**MMP2 (72 kDa type IV collagenase) in Macaca mulatta [H9Z1R6]**

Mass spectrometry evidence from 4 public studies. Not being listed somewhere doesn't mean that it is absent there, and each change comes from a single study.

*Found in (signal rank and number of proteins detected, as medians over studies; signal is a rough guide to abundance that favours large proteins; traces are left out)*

  seminal plasma: rank 100 of 1600 (1 study)
  cerebrospinal fluid: rank 99 of 750 (1 study)
  aqueous humor: rank 91 of 170 (1 study)

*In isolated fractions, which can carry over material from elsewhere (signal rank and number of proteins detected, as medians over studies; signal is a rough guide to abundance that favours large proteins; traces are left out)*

  amniotic fluid, depleted of abundant proteins: rank 71 of 1300 (1 study)

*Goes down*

  gestation day 110 vs day 85 — albumin-depleted amniotic fluid from pregnant rhesus macaques — 1.9× (n=7)
  gestation day 135 vs day 85 — albumin-depleted amniotic fluid from pregnant rhesus macaques — 1.7× (n=7)